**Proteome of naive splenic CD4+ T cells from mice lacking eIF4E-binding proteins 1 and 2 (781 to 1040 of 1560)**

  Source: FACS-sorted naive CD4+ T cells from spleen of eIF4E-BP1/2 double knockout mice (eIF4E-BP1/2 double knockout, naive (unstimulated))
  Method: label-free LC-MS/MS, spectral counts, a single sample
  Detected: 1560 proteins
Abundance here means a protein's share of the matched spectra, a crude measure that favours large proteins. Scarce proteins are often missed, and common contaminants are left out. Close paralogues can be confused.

rank	symbol	name	amount (%)
781	Rpl23a	Large ribosomal subunit protein uL23	0.037
782	Copb1	Coatomer subunit beta	0.037
783	Xpo7	Exportin-7	0.037
784	Xab2	Pre-mRNA-splicing factor SYF1	0.037
785	Prpf4	U4/U6 small nuclear ribonucleoprotein Prp4	0.037
786	Idh3a	Isocitrate dehydrogenase [NAD] subunit alpha, mitochondrial	0.037
787	Cul5	Cullin-5	0.037
788	Grk2	Beta-adrenergic receptor kinase 1	0.037
789	Apbb1ip	Amyloid beta A4 precursor protein-binding family B member 1-interacting protein	0.037
790	Apeh	Acylamino-acid-releasing enzyme	0.037
791	Eps15	Epidermal growth factor receptor substrate 15	0.037
792	Ilkap	Integrin-linked kinase-associated serine/threonine phosphatase 2C	0.037
793	Cdc73	Parafibromin	0.037
794	Prpf31	U4/U6 small nuclear ribonucleoprotein Prp31	0.037
795	Slfn5	Schlafen family member 5	0.037
796	Nup93	Nuclear pore complex protein Nup93	0.037
797	Mogs	Mannosyl-oligosaccharide glucosidase	0.037
798	Atxn2l	Ataxin-2-like protein	0.037
799	Cnot1	CCR4-NOT transcription complex subunit 1	0.037
800	Arhgef18	Rho guanine nucleotide exchange factor 18	0.037
801	Eif4g2	Eukaryotic translation initiation factor 4 gamma 2	0.037
802	Fdxr	NADPH:adrenodoxin oxidoreductase, mitochondrial	0.037
803	Eps15l1	Epidermal growth factor receptor substrate 15-like 1	0.037
804	Ccdc88b	Coiled-coil domain-containing protein 88B	0.037
805	Wars1	Tryptophan--tRNA ligase, cytoplasmic	0.037
806	Rnf213	E3 ubiquitin-protein ligase RNF213	0.037
807	Vps4b	Vacuolar protein sorting-associated protein 4B	0.037
808	Rbm15	RNA-binding protein 15	0.037
809	Prrc2c	Protein PRRC2C	0.037
810	Edc4	Enhancer of mRNA-decapping protein 4	0.037
811	Flii	Protein flightless-1 homolog	0.037
812	Cyth1	Cytohesin-1	0.037
813	Acss2	Acetyl-coenzyme A synthetase, cytoplasmic	0.037
814	Pfkp	ATP-dependent 6-phosphofructokinase, platelet type	0.037
815	Uso1	General vesicular transport factor p115	0.037
816	Strap	Serine-threonine kinase receptor-associated protein	0.037
817	Baz1b	Tyrosine-protein kinase BAZ1B	0.037
818	Suclg2	Succinate--CoA ligase [GDP-forming] subunit beta, mitochondrial	0.037
819	Gdi1	Rab GDP dissociation inhibitor alpha	0.037
820	Actr1a	Alpha-centractin	0.037
821	Cab39	Calcium-binding protein 39	0.037
822	Dpf2	Zinc finger protein ubi-d4	0.037
823	Sec22b	Vesicle-trafficking protein SEC22b	0.037
824	Ddt	D-dopachrome decarboxylase	0.037
825	Stag2	Cohesin subunit SA-2	0.037
826	Pip4k2a	Phosphatidylinositol 5-phosphate 4-kinase type-2 alpha	0.037
827	Sod2	Superoxide dismutase [Mn], mitochondrial	0.037
828	Cd3g	T-cell surface glycoprotein CD3 gamma chain	0.037
829	Cd247	T-cell surface glycoprotein CD3 zeta chain	0.037
830	Rpl18	Large ribosomal subunit protein eL18	0.037
831	Psmc6	26S proteasome regulatory subunit 10B	0.037
832	Epb41	Protein 4.1	0.037
833	Zc3hav1	Zinc finger CCCH-type antiviral protein 1	0.037
834	Yy1	Transcriptional repressor protein YY1	0.037
835	Tbca	Tubulin-specific chaperone A	0.037
836	Sbds	Ribosome maturation protein SBDS	0.037
837	Usp9x	Ubiquitin carboxyl-terminal hydrolase 9X	0.037
838	Gm2a	Ganglioside GM2 activator	0.032
839	Ablim1	Actin-binding LIM protein 1	0.032
840	Ppp2r1b	Serine/threonine-protein phosphatase 2A 65 kDa regulatory subunit A beta isoform	0.032
841	Fkbp1a	Peptidyl-prolyl cis-trans isomerase FKBP1A	0.032
842	Mif	Macrophage migration inhibitory factor	0.032
843	Rps20	Small ribosomal subunit protein uS10	0.032
844	Tpt1	Translationally-controlled tumor protein	0.032
845	Nt5c	5'(3')-deoxyribonucleotidase, cytosolic type	0.032
846	Cds2	Phosphatidate cytidylyltransferase 2	0.032
847	Sf3b4	Splicing factor 3B subunit 4	0.032
848	Ctsc	Dipeptidyl peptidase 1	0.032
849	Luc7l3	Luc7-like protein 3	0.032
850	Calm1	Calmodulin-1	0.032
851	Frg1	Protein FRG1	0.032
852	H3-3a	Histone H3.3	0.032
853	Cox6b1	Cytochrome c oxidase subunit 6B1	0.032
854	Sub1	Activated RNA polymerase II transcriptional coactivator p15	0.032
855	Thy1	Thy-1 membrane glycoprotein	0.032
856	Capns1	Calpain small subunit 1	0.032
857	Psmb10	Proteasome subunit beta type-10	0.032
858	Scamp3	Secretory carrier-associated membrane protein 3	0.032
859	Paics	Bifunctional phosphoribosylaminoimidazole carboxylase/phosphoribosylaminoimidazole succinocarboxamide synthetase	0.032
860	Alyref	THO complex subunit 4	0.032
861	Ctsd	Cathepsin D	0.032
862	Celf2	CUGBP Elav-like family member 2	0.032
863	Lrch4	Leucine-rich repeat and calponin homology domain-containing protein 4	0.032
864	Gbp2	Guanylate-binding protein 2	0.032
865	Suclg1	Succinate--CoA ligase [ADP/GDP-forming] subunit alpha, mitochondrial	0.032
866	Dnajc7	DnaJ homolog subfamily C member 7	0.032
867	Uchl3	Ubiquitin carboxyl-terminal hydrolase isozyme L3	0.032
868	Gmfg	Glia maturation factor gamma	0.032
869	Sarnp	SAP domain-containing ribonucleoprotein	0.032
870	Armc10	Armadillo repeat-containing protein 10	0.032
871	Rpl15	Large ribosomal subunit protein eL15	0.032
872	Cisd2	CDGSH iron-sulfur domain-containing protein 2	0.032
873	Clint1	Clathrin interactor 1	0.032
874	Wbp11	WW domain-binding protein 11	0.032
875	Gna13	Guanine nucleotide-binding protein subunit alpha-13	0.032
876	Pura	Transcriptional activator protein Pur-alpha	0.032
877	Isoc1	Isochorismatase domain-containing protein 1	0.032
878	Txnl1	Thioredoxin-like protein 1	0.032
879	Rpl24	Large ribosomal subunit protein eL24	0.032
880	Vac14	Protein VAC14 homolog	0.032
881	Luc7l2	Putative RNA-binding protein Luc7-like 2	0.032
882	Ostf1	Osteoclast-stimulating factor 1	0.032
883	Grb2	Growth factor receptor-bound protein 2	0.032
884	Selenoh	Selenoprotein H	0.032
885	Gimap1	GTPase IMAP family member 1	0.032
886	Rpl26	Large ribosomal subunit protein uL24	0.032
887	Eif5	Eukaryotic translation initiation factor 5	0.032
888	Fdps	Farnesyl pyrophosphate synthase	0.032
889	Prpsap1	Phosphoribosyl pyrophosphate synthase-associated protein 1	0.032
890	Bin1	Myc box-dependent-interacting protein 1	0.032
891	Uba6	Ubiquitin-like modifier-activating enzyme 6	0.032
892	Aip	AH receptor-interacting protein	0.032
893	Gtpbp1	GTP-binding protein 1	0.032
894	Emd	Emerin	0.032
895	Dnpep	Aspartyl aminopeptidase	0.032
896	Cul3	Cullin-3	0.032
897	Trnt1	CCA tRNA nucleotidyltransferase 1, mitochondrial	0.032
898	Huwe1	E3 ubiquitin-protein ligase HUWE1	0.032
899	Pmm2	Phosphomannomutase 2	0.032
900	Mcm3	DNA replication licensing factor MCM3	0.032
901	Prps2	Ribose-phosphate pyrophosphokinase 2	0.032
902	Slc25a4	ADP/ATP translocase 1	0.032
903	Mcm7	DNA replication licensing factor MCM7	0.032
904	Galk2	N-acetylgalactosamine kinase	0.032
905	Rftn1	Raftlin	0.032
906	Eif3d	Eukaryotic translation initiation factor 3 subunit D	0.032
907	Srpk1	SRSF protein kinase 1	0.032
908	Snrnp40	U5 small nuclear ribonucleoprotein 40 kDa protein	0.032
909	Pkn1	Serine/threonine-protein kinase N1	0.032
910	Irgm1	Immunity-related GTPase family M protein 1	0.032
911	Csnk2a1	Casein kinase II subunit alpha	0.032
912	Arcn1	Coatomer subunit delta	0.032
913	Cyfip2	Cytoplasmic FMR1-interacting protein 2	0.032
914	Prkaa1	5'-AMP-activated protein kinase catalytic subunit alpha-1	0.032
915	Rock1	Rho-associated protein kinase 1	0.032
916	Nub1	NEDD8 ultimate buster 1	0.032
917	Ap1g2	AP-1 complex subunit gamma-like 2	0.032
918	Inpp1	Inositol polyphosphate 1-phosphatase	0.032
919	Mapk14	Mitogen-activated protein kinase 14	0.032
920	Gsr	Glutathione reductase, mitochondrial	0.032
921	Xrcc5	X-ray repair cross-complementing protein 5	0.032
922	Dnmt1	DNA (cytosine-5)-methyltransferase 1	0.032
923	Cope	Coatomer subunit epsilon	0.032
924	Nipbl	Nipped-B-like protein	0.032
925	Snrpa	U1 small nuclear ribonucleoprotein A	0.032
926	Ints3	Integrator complex subunit 3	0.032
927	Gatad2b	Transcriptional repressor p66-beta	0.032
928	Etfdh	Electron transfer flavoprotein-ubiquinone oxidoreductase, mitochondrial	0.032
929	Prpf3	U4/U6 small nuclear ribonucleoprotein Prp3	0.032
930	Mtap	S-methyl-5'-thioadenosine phosphorylase	0.032
931	Slc25a11	Mitochondrial 2-oxoglutarate/malate carrier protein	0.032
932	Ctnnbl1	Beta-catenin-like protein 1	0.032
933	Ppil4	Peptidyl-prolyl cis-trans isomerase-like 4	0.032
934	Tars1	Threonine--tRNA ligase 1, cytoplasmic	0.032
935	Chordc1	Cysteine and histidine-rich domain-containing protein 1	0.032
936	Efhd2	EF-hand domain-containing protein D2	0.032
937	Agk	Acylglycerol kinase, mitochondrial	0.032
938	Ivd	Isovaleryl-CoA dehydrogenase, mitochondrial	0.032
939	Cd2ap	CD2-associated protein	0.032
940	Git2	ARF GTPase-activating protein GIT2	0.032
941	Ptges3	Prostaglandin E synthase 3	0.032
942	Srsf10	Serine/arginine-rich splicing factor 10	0.032
943	Npc2	NPC intracellular cholesterol transporter 2	0.032
944	Eif3g	Eukaryotic translation initiation factor 3 subunit G	0.032
945	Naa15	N-alpha-acetyltransferase 15, NatA auxiliary subunit	0.032
946	Hdhd5	Haloacid dehalogenase-like hydrolase domain-containing 5	0.032
947	Rpa1	Replication protein A 70 kDa DNA-binding subunit	0.032
948	Ppp1r18	Phostensin	0.032
949	Adpgk	ADP-dependent glucokinase	0.032
950	Hdlbp	Vigilin	0.032
951	Gtf2f2	General transcription factor IIF subunit 2	0.032
952	Pitrm1	Presequence protease, mitochondrial	0.032
953	Agfg1	Arf-GAP domain and FG repeat-containing protein 1	0.032
954	Polr2b	DNA-directed RNA polymerase II subunit RPB2	0.032
955	Scfd1	Sec1 family domain-containing protein 1	0.032
956	Pdcd10	Programmed cell death protein 10	0.032
957	Nup107	Nuclear pore complex protein Nup107	0.032
958	Bdh1	D-beta-hydroxybutyrate dehydrogenase, mitochondrial	0.027
959	Rab10	Ras-related protein Rab-10	0.027
960	Plin3	Perilipin-3	0.027
961	Psmd4	26S proteasome non-ATPase regulatory subunit 4	0.027
962	Myo18a	Unconventional myosin-XVIIIa	0.027
963	Parvg	Gamma-parvin	0.027
964	Prmt1	Protein arginine N-methyltransferase 1	0.027
965	Gltp	Glycolipid transfer protein	0.027
966	Smarcb1	SWI/SNF-related matrix-associated actin-dependent regulator of chromatin subfamily B member 1	0.027
967	Ik	Protein Red	0.027
968	Srsf7	Serine/arginine-rich splicing factor 7	0.027
969	Trir	Telomerase RNA component interacting RNase	0.027
970	Snx12	Sorting nexin-12	0.027
971	Fnta	Protein farnesyltransferase/geranylgeranyltransferase type-1 subunit alpha	0.027
972	Tnfaip8l2	Tumor necrosis factor alpha-induced protein 8-like protein 2	0.027
973	Skic8	Superkiller complex protein 8	0.027
974	Akr1a1	Aldo-keto reductase family 1 member A1	0.027
975	Mbnl1	Muscleblind-like protein 1	0.027
976	Abracl	Costars family protein ABRACL	0.027
977	Tuba1a	Tubulin alpha-1A chain	0.027
978	Eif4b	Eukaryotic translation initiation factor 4B	0.027
979	Smu1	WD40 repeat-containing protein SMU1	0.027
980	Apmap	Adipocyte plasma membrane-associated protein	0.027
981	Rps24	Small ribosomal subunit protein eS24	0.027
982	Snrpd3	Small nuclear ribonucleoprotein Sm D3	0.027
983	Atp6v1a	V-type proton ATPase catalytic subunit A	0.027
984	Cox5b	Cytochrome c oxidase subunit 5B, mitochondrial	0.027
985	Rbm3	RNA-binding protein 3	0.027
986	H1-2	Histone H1.2	0.027
987	Chmp4b	Charged multivesicular body protein 4b	0.027
988	Uqcrb	Cytochrome b-c1 complex subunit 7	0.027
989	RtcA	RNA 3'-terminal phosphate cyclase	0.027
990	Map2k1	Dual specificity mitogen-activated protein kinase kinase 1	0.027
991	Pigs	GPI-anchor transamidase component PIGS	0.027
992	Rpl28	Large ribosomal subunit protein eL28	0.027
993	Rpl27	Large ribosomal subunit protein eL27	0.027
994	Copz1	Coatomer subunit zeta-1	0.027
995	Rpl23	Large ribosomal subunit protein uL14	0.027
996	Caprin1	Caprin-1	0.027
997	Ssr4	Translocon-associated protein subunit delta	0.027
998	Cstb	Cystatin-B	0.027
999	Erbin	Erbin	0.027
1000	Ist1	IST1 homolog	0.027
1001	Nup214	Nuclear pore complex protein Nup214	0.027
1002	Nop9	Nucleolar protein 9	0.027
1003	Hpf1	Histone PARylation factor 1	0.027
1004	Irf2bpl	Probable E3 ubiquitin-protein ligase IRF2BPL	0.027
1005	Clybl	Citramalyl-CoA lyase, mitochondrial	0.027
1006	Nhp2	H/ACA ribonucleoprotein complex subunit 2	0.027
1007	Rbm8a	RNA-binding protein 8A	0.027
1008	Snx5	Sorting nexin-5	0.027
1009	Zc3h11a	Zinc finger CCCH domain-containing protein 11A	0.027
1010	Tomm70	Mitochondrial import receptor subunit TOM70	0.027
1011	Cbfb	Core-binding factor subunit beta	0.027
1012	Ppp6r3	Serine/threonine-protein phosphatase 6 regulatory subunit 3	0.027
1013	Gfus	GDP-L-fucose synthase	0.027
1014	Cat	Catalase	0.027
1015	Aco1	Cytoplasmic aconitate hydratase	0.027
1016	Ftl1	Ferritin light chain 1	0.027
1017	Rab21	Ras-related protein Rab-21	0.027
1018	Ap1m1	AP-1 complex subunit mu-1	0.027
1019	Tfam	Transcription factor A, mitochondrial	0.027
1020	Foxk1	Forkhead box protein K1	0.027
1021	Acadm	Medium-chain specific acyl-CoA dehydrogenase, mitochondrial	0.027
1022	Crkl	Crk-like protein	0.027
1023	Impdh1	Inosine-5'-monophosphate dehydrogenase 1	0.027
1024	Hsd17b4	Peroxisomal multifunctional enzyme type 2	0.027
1025	Rab2a	Ras-related protein Rab-2A	0.027
1026	Adprh	ADP-ribosylhydrolase ARH1	0.027
1027	Opa1	Dynamin-like GTPase OPA1, mitochondrial	0.027
1028	Atp6v1b2	V-type proton ATPase subunit B, brain isoform	0.027
1029	Ctps2	CTP synthase 2	0.027
1030	Lypla1	Acyl-protein thioesterase 1	0.027
1031	Pcna	Proliferating cell nuclear antigen	0.027
1032	Srp54	Signal recognition particle subunit SRP54	0.027
1033	Rpl27a	Large ribosomal subunit protein uL15	0.027
1034	Eef1b	Elongation factor 1-beta	0.027
1035	Ankrd44	Serine/threonine-protein phosphatase 6 regulatory ankyrin repeat subunit B	0.027
1036	Mndal	Myeloid cell nuclear differentiation antigen-like protein	0.027
1037	Rpl21	Large ribosomal subunit protein eL21	0.027
1038	Nudc	Nuclear migration protein nudC	0.027
1039	Timm44	Mitochondrial import inner membrane translocase subunit TIM44	0.027
1040	Calu	Calumenin	0.027